**CELE_D1007.8 Nucleic acid-binding, OB-fold protein in Caenorhabditis elegans**

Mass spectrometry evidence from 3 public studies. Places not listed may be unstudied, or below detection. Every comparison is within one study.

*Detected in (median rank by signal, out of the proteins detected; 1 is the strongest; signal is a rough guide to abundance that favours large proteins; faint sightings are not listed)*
- whole organism — #3000 of 5300 (1 study)

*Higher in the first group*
- whole adult Caenorhabditis elegans worms fed E. coli HT115; tif-1A RNAi vs control RNAi at adult day 12: quantified only in tif-1A day 12 (n=5)

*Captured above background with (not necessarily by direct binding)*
- TurboID proximity-labelling pull-downs from adult Caenorhabditis elegans; TurboID::PRG-1 pull-down vs TurboID::PIE-1 3'UTR control: 2.3x (n=3)